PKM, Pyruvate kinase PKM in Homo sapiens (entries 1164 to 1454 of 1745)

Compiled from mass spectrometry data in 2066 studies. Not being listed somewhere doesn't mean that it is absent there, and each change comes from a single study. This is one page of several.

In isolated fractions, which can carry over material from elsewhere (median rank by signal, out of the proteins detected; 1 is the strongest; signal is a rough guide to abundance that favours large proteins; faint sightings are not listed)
  fibroblasts, organelles (Homo sapiens with Murine respirovirus)	rank 80 of 6700 (1 study)
  MDA-MB-231 cells, perchloric acid-soluble fraction	rank 23 of 540 (1 study)
  THP-1 cells, culture medium	rank 44 of 2000 (1 study)
  breast fibroblasts, extracellular vesicles	rank 34 of 1100 (1 study)
  mesenchymal stromal cells, extracellular vesicles	rank 47 of 2200 (1 study)
  3D bone model, culture medium	rank 48 of 2300 (1 study)
  IMR-90 cells, soluble fraction	rank 86 of 7100 (1 study)
  breast adipose tissue, extracellular vesicles	rank 49 of 2300 (1 study)
  HEK293T cells, lysosomes	rank 54 of 2700 (1 study)
  spinal microtissues, culture medium	rank 30 of 830 (1 study)
  JEG-3 cells, extracellular vesicles	rank 42 of 1600 (1 study)
  HEK293 cells, extracellular vesicles	rank 29 of 770 (1 study)
  SH-SY5Y cells, plasma membrane	rank 72 of 4600 (1 study)
  L363 cells, cell surface	rank 58 of 3000 (1 study)
  HEK293 cells, nucleoplasm	rank 65 of 3700 (2 studies, 38 to 92)
  hTERT-RPE1 cells, culture medium	rank 25 of 540 (1 study)
  lung microvascular endothelial cells, culture medium	rank 19 of 300 (1 study)
  spinal cord, insoluble fraction	rank 29 of 690 (1 study)
  frontal cortex, sarkosyl-insoluble fraction	rank 43 of 1400 (2 studies, 31 to 55)
  SH-SY5Y cells, mitochondria	rank 62 of 3000 (1 study)
  Kelly cells, culture medium	rank 30 of 690 (1 study)
  KG-1a cells, SMA-resistant membranes	rank 59 of 2700 (1 study)
  fibroblasts, culture medium	rank 26 of 510 (2 studies, 10 to 42)
  fibroblasts, virions (human cytomegalovirus with Homo sapiens)	rank 23 of 400 (1 study)
  N/TERT keratinocytes, cell surface	rank 62 of 2800 (1 study)
  SK-OV-3 cells, extracellular vesicles	rank 40 of 1200 (1 study)
  BV-173 cells, cell surface	rank 59 of 2500 (1 study)
  Man-13 embryonic stem cells, culture medium	rank 57 of 2300 (1 study)
  fibroblasts, nucleus (Homo sapiens with Murine respirovirus)	rank 97 of 6600 (1 study)
  DOK cells, migrasomes	rank 57 of 2300 (1 study)
  NB-EBC1 cells, plasma membrane	rank 85 of 5000 (1 study)
  brain, sarkosyl-insoluble fraction	rank 60 of 2500 (1 study)
  MDS-L cells, nucleus	rank 60 of 2400 (1 study)
  HEK293T cells, polyG inclusions	rank 28 of 520 (1 study)
  keratinocytes, integrin adhesion complexes	rank 47 of 1500 (1 study)
  colorectal cancer organoids, culture medium	rank 75 of 3700 (1 study)
  NB-19 cells, culture medium	rank 34 of 750 (1 study)
  endometrial stromal cells, culture medium	rank 23 of 340 (2 studies, 12 to 34)
  retinal pigment epithelium, mitochondria-enriched fraction	rank 80 of 4100 (1 study)
  natural killer cells, extracellular vesicles	rank 33 of 700 (1 study)
  SH-SY5Y cells, extracellular neuromelanin-like granules	rank 54 of 1900 (1 study)
  SK-MEL-147 cells, extracellular vesicles	rank 28 of 500 (1 study)
  carotid atherosclerotic plaque, extracellular vesicles	rank 40 of 980 (2 studies, 39 to 42)
  U251 cells, culture medium	rank 19 of 200 (1 study)
  kidney organoids, extracellular matrix	rank 80 of 3500 (1 study)
  stem cells from human exfoliated deciduous teeth, culture medium	rank 62 of 2100 (1 study)
  SK-N-BE(2)-C cells, plasma membrane	rank 95 of 4900 (1 study)
  induced pluripotent stem cells, culture medium	rank 54 of 1600 (1 study)
  HEK293 cells, mitochondria	rank 74 of 2900 (7 studies, 42 to 170)
  bronchial epithelial cells, apical secretome	rank 31 of 500 (1 study)
  BEAS-2B cells, nucleus	rank 83 of 3600 (1 study)
  THP-1 macrophages, culture medium	rank 46 of 1100 (2 studies, 21 to 71)
  Caco-2 cells, culture medium	rank 62 of 2000 (1 study)
  PC-3 cells, membranes	rank 95 of 4600 (1 study)
  T-47D cells, extracellular vesicles	rank 37 of 690 (1 study)
  brain tumor, extracellular matrix	rank 26 of 340 (1 study)
  gastric mucus, mucus	rank 44 of 970 (1 study)
  tumoroids, culture medium	rank 39 of 760 (1 study)
  T24 cells, extracellular matrix	rank 42 of 880 (1 study)
  NCCIT cells, membranes	rank 83 of 3400 (1 study)
  neuroblastoma tumoroids, culture medium	rank 50 of 1200 (1 study)
  MCF10A cells, extracellular vesicles	rank 42 of 820 (4 studies, 8 to 66)
  H1650 cells, culture medium	rank 39 of 730 (1 study)
  bone marrow mesenchymal stem cells, culture medium	rank 40 of 760 (2 studies, 31 to 49)
  K562 cells, extracellular vesicles	rank 60 of 1700 (2 studies, 13 to 110)
  HCT116 cells, nucleus	rank 82 of 3100 (4 studies, 29 to 510)
  MDA-MB-231 cells, cell surface	rank 31 of 450 (1 study)
  ARPE-19 cells, extracellular vesicles	rank 61 of 1700 (1 study)
  H1703 cells, culture medium	rank 49 of 1100 (1 study)
  U2OS cells, SDS-insoluble fraction	rank 47 of 1000 (1 study)
  RPE1 cells, DNA-protein cross-links	rank 70 of 2200 (1 study)
  ASC52telo cells, extracellular vesicles	rank 91 of 3700 (1 study)
  NALM-6 cells, SMA-resistant membranes	rank 36 of 580 (1 study)
  MRC-5 cells, extracellular vesicles	rank 44 of 860 (2 studies, 37 to 51)
  RPE-1 cells, culture medium	rank 17 of 130 (1 study)
  prefrontal cortex, small extracellular vesicles	rank 34 of 510 (1 study)
  IMR-90 cells, culture medium	rank 25 of 270 (1 study)
  bronchoalveolar lavage fluid, depleted of abundant proteins	rank 62 of 1700 (1 study)
  cerebral cortex, sarkosyl-insoluble fraction	rank 65 of 1800 (1 study)
  H1299 cells, nuclear inclusions	rank 88 of 3300 (1 study)
  aorta, heparin cation exchange peak	rank 66 of 1900 (1 study)
  H69AR cells, membranes	rank 44 of 830 (1 study)
  platelets, extracellular vesicles	rank 37 of 570 (2 studies, 21 to 53)
  AsPC-1 cells, culture medium	rank 57 of 1300 (1 study)
  substantia nigra, synaptosomes	rank 51 of 1100 (1 study)
  HT-1197 cells, amyloid fraction	rank 61 of 1500 (1 study)
  fetal cortex cerebroids, soluble ECM fraction	rank 85 of 2800 (1 study)
  T cells, extracellular vesicles	rank 38 of 560 (1 study)
  KOPN-8 cells, cell surface	rank 75 of 2100 (1 study)
  IMR-90 cells, insoluble fraction	rank 140 of 7300 (1 study)
  lung fibroblasts, extracellular matrix	rank 48 of 850 (1 study)
  salivary pellicle, 3-min pellicle	rank 31 of 350 (1 study)
  keratinocytes, culture medium	rank 67 of 1600 (1 study)
  saliva, extracellular vesicles	rank 50 of 900 (2 studies, 42 to 58)
  HCT116 cells, extracellular vesicles	rank 42 of 630 (1 study)
  IMR-5 cells, plasma membrane	rank 110 of 4500 (1 study)
  aorta, anion exchange late peak	rank 58 of 1200 (1 study)
  HEK293T cells, virus-like particles	rank 21 of 150 (1 study)
  neutrophils, neutrophil extracellular traps	rank 34 of 400 (2 studies, 16 to 52)
  mesenchymal stem cells, culture medium	rank 53 of 950 (1 study)
  MDA-MB-231 cells, mitochondria	rank 80 of 2100 (1 study)
  lung, soluble fraction	rank 84 of 2300 (1 study)
  aorta, whole extract	rank 62 of 1200 (1 study)
  metastatic melanoma tissue, extracellular vesicles	rank 140 of 6000 (1 study)
  dermis, salt-extractable matrix	rank 45 of 640 (1 study)
  U-87 MG cells, extracellular vesicles	rank 26 of 210 (1 study)
  SK-BR-3 cells, membranes	rank 89 of 2500 (1 study)
  middle frontal gyrus, membranes	rank 74 of 1700 (1 study)
  SupT1 cells, virions (Homo sapiens with Human immunodeficiency virus 1)	rank 35 of 370 (1 study)
  dermal fibroblasts, culture medium	rank 70 of 1500 (2 studies, 28 to 110)
  dermal fibroblasts, microfibrils	rank 30 of 270 (1 study)
  A3.01 cells, extracellular vesicles	rank 51 of 770 (1 study)
  amniotic fluid, extracellular vesicles	rank 110 of 3400 (3 studies, 97 to 120)
  blood vessel organoids, secretome	rank 42 of 510 (1 study)
  HUVEC, extracellular vesicles (Homo sapiens with Zika virus)	rank 48 of 660 (1 study)
  hemodialysis filter membrane eluate, eluate	rank 64 of 1000 (1 study)
  SH-SY5Y cells, cell surface	rank 96 of 2300 (1 study)
  vascular smooth muscle cells, extracellular matrix	rank 44 of 480 (1 study)
  hippocampus, extracellular matrix	rank 46 of 500 (1 study)
  H522 cells, culture medium	rank 73 of 1300 (1 study)
  RPE1 cells, chromatin	rank 140 of 4600 (1 study)
  KBM-7 cells, chromatin	rank 120 of 3200 (1 study)
  HEK293T cells, microsomes	rank 170 of 6400 (1 study)
  H3255 cells, culture medium	rank 62 of 840 (1 study)
  SW1573 cells, culture medium	rank 67 of 970 (1 study)
  SW480 cells, culture medium	rank 150 of 5100 (1 study)
  cerebellum, extracellular matrix	rank 43 of 390 (1 study)
  HCC4011 cells, culture medium	rank 64 of 850 (1 study)
  UM-UC-3 cells, extracellular matrix	rank 56 of 650 (1 study)
  articular cartilage explants, culture medium	rank 47 of 460 (1 study)
  HL-60 cells, nucleus	rank 88 of 1600 (2 studies, 63 to 110)
  plasma cells, cell surface	rank 130 of 3500 (1 study)
  cerebrospinal fluid, extracellular vesicles	rank 66 of 880 (2 studies, 37 to 95)
  K562 cells, SMA-resistant membranes	rank 60 of 710 (1 study)
  EBV B lymphoblastoid cells, cell surface	rank 120 of 2700 (1 study)
  bone marrow, extracellular vesicles	rank 70 of 950 (1 study)
  induced pluripotent stem cells, mitochondria-enriched membranes	rank 130 of 3300 (1 study)
  HFFF-TERT fibroblasts, cell surface	rank 99 of 1900 (2 studies, 84 to 110)
  umbilical vein endothelial cells, mitochondria	rank 120 of 2900 (1 study)
  HCT116 cells, mitochondria	rank 120 of 2700 (1 study)
  T47D cells, mitochondria	rank 110 of 2100 (1 study)
  RS4;11 cells, cell surface	rank 120 of 2600 (1 study)
  adipose-derived mesenchymal stromal cells, culture medium	rank 69 of 870 (4 studies, 43 to 100)
  CD14+ monocytes, cell surface	rank 53 of 500 (1 study)
  endothelial cell-pericyte junctions, cell-cell junctions	rank 60 of 630 (1 study)
  bone marrow mesenchymal stromal cells, culture medium	rank 80 of 1100 (2 studies, 79 to 80)
  MIA PaCa-2 cells, membranes	rank 110 of 2300 (1 study)
  RL95-2 cells, extracellular vesicles	rank 91 of 1400 (1 study)
  REH cells, cell surface	rank 120 of 2300 (1 study)
  HAP1 cells, mitochondria	rank 130 of 2700 (1 study)
  cerebral cortex, synaptosomes	rank 72 of 840 (1 study)
  cardiac progenitor cells, extracellular vesicles	rank 77 of 960 (2 studies, 41 to 110)
  SUP-B15 cells, cell surface	rank 120 of 2300 (1 study)
  HepG2 cells, culture medium	rank 85 of 1100 (1 study)
  angular gyrus, sarkosyl-insoluble fraction	rank 220 of 7500 (1 study)
  SK-N-AS cells, plasma membrane	rank 170 of 4400 (1 study)
  cerebral organoids, culture medium	rank 23 of 79 (1 study)
  NCI-H358 cells in decellularized lung scaffold, extracellular matrix extract (Homo sapiens with Rattus norvegicus)	rank 140 of 3000 (1 study)
  lens, urea-insoluble fraction	rank 53 of 400 (1 study)
  skin, amyloid fibril extract	rank 110 of 1900 (1 study)
  MRC-5 cells, membranes	rank 110 of 1800 (2 studies, 26 to 200)
  cerebrospinal fluid, bead-enriched fraction	rank 79 of 880 (1 study)
  SEM cells, cell surface	rank 130 of 2400 (1 study)
  omentum, extracellular matrix	rank 73 of 730 (1 study)
  BJAB cells, cell surface	rank 83 of 940 (1 study)
  prefrontal cortex, extracellular vesicles	rank 78 of 820 (1 study)
  atherosclerotic plaque, culture medium	rank 59 of 470 (1 study)
  SHEP21N cells, membranes	rank 160 of 3200 (1 study)
  aorta, anion exchange early peak	rank 95 of 1200 (1 study)
  HF-TERT fibroblasts, cell surface (Homo sapiens with human cytomegalovirus)	rank 120 of 1700 (1 study)
  brain microvessels, microvessels	rank 110 of 1600 (1 study)
  CD4+ T cells, cell surface	rank 58 of 420 (1 study)
  H1299 cells, extracellular vesicles	rank 73 of 640 (1 study)
  medulloblastoma cell lines, extracellular vesicles	rank 39 of 180 (1 study)
  foreskin fibroblasts, nucleus	rank 200 of 4500 (1 study)
  glomerulus, extracellular matrix-enriched fraction	rank 97 of 1100 (1 study)
  leukocyte- and platelet-rich fibrin, culture medium	rank 91 of 900 (1 study)
  BT-549 cells, extracellular vesicles	rank 32 of 110 (1 study)
  platelet releasate, secreted proteins	rank 40 of 170 (1 study)
  LN-229 cells, culture medium	rank 43 of 200 (1 study)
  glomerulus, cellular fraction	rank 150 of 2300 (1 study)
  HEK293T cells, mitochondria	rank 170 of 2800 (2 studies, 110 to 220)
  glioblastoma cells, mitochondria-associated membranes	rank 270 of 7500 (1 study)
  umbilical vein endothelial cells, mitochondria (Homo sapiens with Acinetobacter baumannii)	rank 160 of 2600 (1 study)
  NCI-H358 tumoroids, extracellular matrix extract	rank 160 of 2500 (1 study)
  cerebral cortex, microvessels	rank 250 of 6100 (1 study)
  caudate nucleus, extracellular vesicles	rank 92 of 840 (1 study)
  hBMSC-TERT cells, culture medium	rank 43 of 180 (1 study)
  HEK293 cells, nucleus	rank 110 of 1200 (1 study)
  adipocytes, culture medium	rank 130 of 1600 (1 study)
  kidney tubulointerstitium, extracellular matrix-enriched fraction	rank 130 of 1500 (1 study)
  AMO-1 cells, cell surface	rank 170 of 2600 (3 studies, 27 to 260)
  myoblasts, membranes	rank 180 of 3000 (1 study)
  J82 cells, extracellular matrix	rank 68 of 430 (1 study)
  aortic valve, core matrisome extract	rank 90 of 740 (1 study)
  MDA-MB-231 cells, nucleus	rank 230 of 4600 (1 study)
  TOM-1 cells, cell surface	rank 160 of 2300 (1 study)
  HaCaT cells, cell surface	rank 110 of 1100 (1 study)
  blood plasma, extracellular vesicles	rank 99 of 830 (9 studies, middle half 94 to 130)
  prefrontal cortex, extracellular matrix	rank 66 of 350 (1 study)
  MCF7 cells, nucleus	rank 110 of 980 (1 study)
  U2OS cells, mitochondria	rank 170 of 2100 (1 study)
  musculoskeletal amyloidoma, Congo red-positive regions	rank 59 of 260 (1 study)
  urine, extracellular vesicles	rank 120 of 1000 (12 studies, middle half 91 to 230)
  frontal cortex, extracellular matrix	rank 110 of 900 (1 study)
  parietal cortex, extracellular matrix	rank 91 of 590 (1 study)
  HEK293F cells, sucrose cushion pellet	rank 170 of 2000 (1 study)
  placenta, extracellular matrix	rank 120 of 1100 (1 study)
  ascites, extracellular vesicles	rank 150 of 1600 (2 studies, 97 to 210)
  MM.1S cells, cell surface	rank 200 of 2900 (1 study)
  K562 cells, lysosomal insoluble fraction	rank 230 of 3600 (1 study)
  Caco-2 cells, membranes	rank 200 of 2600 (1 study)
  HepG2 cells, mitochondria	rank 160 of 1700 (1 study)
  cerebrospinal fluid, depleted of abundant proteins	rank 160 of 1400 (2 studies, 71 to 240)
  iPSC-derived cardiomyocytes, culture medium	rank 160 of 1500 (1 study)
  breast, extracellular matrix	rank 98 of 540 (1 study)
  fetal cortex cerebroids, insoluble extracellular matrix fraction	rank 220 of 2500 (1 study)
  rhabdomyosarcoma cells, membranes	rank 300 of 4500 (1 study)
  HEK293 cells, exported nanoparticle-condensate complexes	rank 230 of 2500 (1 study)
  Jurkat cells, nucleus	rank 200 of 1900 (1 study)
  dermal fibroblasts, extracellular matrix	rank 170 of 1400 (1 study)
  HEK293 cells, polysome fractions 9-10	rank 250 of 2900 (1 study)
  podocytes, integrin adhesion complexes	rank 78 of 280 (1 study)
  salivary pellicle, pellicle	rank 100 of 450 (1 study)
  ARH-77 cells, cell surface	rank 240 of 2500 (1 study)
  skeletal muscle, mitochondria-enriched fraction	rank 160 of 1100 (1 study)
  HEK293T cells, gel filtration complex fractions	rank 200 of 1500 (1 study)
  cingulate gyrus, sarkosyl-insoluble fraction	rank 160 of 1100 (1 study)
  pericardial fluid, depleted of abundant proteins	rank 99 of 380 (1 study)
  endometrial tumor, extracellular vesicles	rank 150 of 900 (1 study)
  osteochondral explant culture medium, culture medium	rank 110 of 450 (1 study)
  subventricular zone, extracellular matrix	rank 140 of 700 (1 study)
  MHCC97L cells, culture medium	rank 170 of 1100 (1 study)
  hippocampus, extracellular vesicles	rank 150 of 870 (1 study)
  liver, mitochondria	rank 120 of 480 (1 study)
  adipocytes, mitochondria	rank 240 of 2000 (1 study)
  monocytes, cell surface	rank 120 of 500 (1 study)
  skin, soluble ECM extract	rank 140 of 700 (1 study)
  MCF-7 cells, culture medium	rank 140 of 580 (1 study)
  placenta, culture medium	rank 120 of 490 (1 study)
  K562 cells, mitochondria	rank 320 of 3100 (1 study)
  stromal vascular fraction, extracellular vesicles	rank 110 of 390 (1 study)
  MCF7 cells, membrane and organelle fraction	rank 250 of 1800 (1 study)
  PANC-1 cells, cell surface	rank 220 of 1400 (1 study)
  B cells, cell surface	rank 110 of 380 (1 study)
  B cells, cell surface (Homo sapiens with Human gammaherpesvirus 4)	rank 120 of 410 (1 study)
  RT4 cells, amyloid fraction	rank 220 of 1300 (1 study)
  kidney tubulointerstitium, cellular fraction	rank 270 of 2000 (1 study)
  blood plasma, depleted of abundant proteins	rank 210 of 1200 (10 studies, middle half 120 to 250)
  MCF-12F cells, mitochondria	rank 290 of 2100 (1 study)
  lung scaffold, decellularized extracellular matrix	rank 140 of 480 (1 study)
  Huh7 cells, polysomes	rank 220 of 1100 (1 study)
  HEK293F cells, microsomes	rank 390 of 3500 (1 study)
  lung adenocarcinoma cell lines, membranes	rank 320 of 2200 (1 study)
  MIA PaCa-2 cells, cell surface	rank 260 of 1300 (1 study)
  lung, insoluble fraction	rank 270 of 1400 (1 study)
  HEK293F cells, nucleus	rank 520 of 5100 (1 study)
  U2OS cells, microtubule-enriched residue	rank 390 of 2800 (1 study)
  HEK293 cells, polysome fractions 11-20	rank 380 of 2300 (1 study)
  myeloma plasma cells, cell surface	rank 360 of 2000 (1 study)
  KU812 cells, RNA-binding proteome	rank 300 of 1400 (1 study)
  K562 cells, lysosomes	rank 510 of 3700 (1 study)
  blood serum, depleted of abundant proteins	rank 280 of 1100 (3 studies, 230 to 320)
  stomach, ultrafiltrate below 10 kDa	rank 360 of 1700 (1 study)
  PLB-985 cells, extracellular vesicles	rank 350 of 1500 (1 study)
  blood, depleted of abundant proteins	rank 310 of 1100 (1 study)
  liver, RIPA-insoluble fraction	rank 380 of 1600 (1 study)
  PLB-985 cells, extracellular vesicles (Homo sapiens with Aspergillus fumigatus)	rank 380 of 1500 (1 study)
  K562 cells, mitochondria insoluble fraction	rank 570 of 2700 (1 study)
  liver, low-speed pellet	rank 710 of 3600 (1 study)
  HEK293 cells, Sarkosyl-soluble fraction	rank 780 of 3300 (1 study)
  Huh7 cells, nucleus	rank 970 of 4200 (1 study)
  liver, microsomes	rank 990 of 3800 (1 study)

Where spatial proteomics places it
  cytosol	U2OS cells, NCI-H1568 cells, HFFF2 cells, HEK293 cells, SGBS adipocytes, THP-1 cells, HaCaT cells, CFBE41o- cells, A549 cells
  cytoplasm	MRC-5 cells, fibroblasts, HCT116 cells

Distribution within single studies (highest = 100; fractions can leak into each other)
  kidney cancer cell lines 100, thyroid cancer cells 80, central nervous system cancer cell lines 61, autonomic ganglia cancer cell lines 55, down to biliary tract cancer cell lines 22
  HCC1569 cells 100, BT-549 cells 77, HCC1937 cells 76, HCC1954 cells 73, down to HCC1187 cells 45
  HCC1937 cells 100, BT-549 cells 71, MDA-MB-231 cells 70, MDA-MB-468 cells 66, down to MDA-MB-453 cells 37
  hepatic stellate cells 100, liver sinusoidal endothelial cells 64, Kupffer cells 56, hepatocytes 1
  foreskin fibroblasts 100, embryoid bodies 63, induced pluripotent stem cells 49
  HT-29 cells 100, RKO cells 82, induced pluripotent stem cells 44
  foreskin fibroblasts 100, embryoid bodies 67, embryonic stem cells 51
  Caki-2 cells 100, A-498 cells 87, ACHN cells 80, Caki-1 cells 79, down to ECRF24 cells 44
  BEL-1 cells cell surface 100, KOPN-8 cells cell surface 52, REH cells cell surface 47, SEM cells cell surface 39, down to TOM-1 cells cell surface 24
  adipose-derived mesenchymal stromal cells extracellular vesicles 100, dermal fibroblasts extracellular vesicles 100, dermal fibroblasts culture medium 31, adipose-derived mesenchymal stromal cells culture medium 28
  U-937 cells 100, Mono-Mac-6 cells 95, OCI-AML2 cells 89, PL-21 cells 84, down to KG-1a cells 30
  MDA-MB-231 cells extracellular vesicles 100, MCF7 cells extracellular vesicles 50, MDA-MB-453 cells extracellular vesicles 41, ZR-75 cells extracellular vesicles 39
  COR-L24 cells 100, TT cells 60, SU.86.86 cells 49, KYSE-270 cells 19
  spinal cord 100, cerebellar white matter 92, dorsal subventricular zone 81, medial ganglionic eminence 79, down to cerebral cortex 36
  MKN cells 100, HFE cells 85, NUGC cells 26
  fractions of trophectoderm stem cells: extracellular vesicles 100, whole 90, nanovesicles 14